Title: Glycine max LOC100499901, Ubiquitin-fold modifier-conjugating enzyme 1 [C6SXY5]

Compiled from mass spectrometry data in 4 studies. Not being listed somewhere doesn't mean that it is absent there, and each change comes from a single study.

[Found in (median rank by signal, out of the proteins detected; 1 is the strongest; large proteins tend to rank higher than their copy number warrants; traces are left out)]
  radicle	#1500 of 3100 (1 study)
  seed	#1900 of 3500 (1 study)
  root	#2500 of 5500 (1 study)
  alternative protein food	#2600 of 4300 (1 study)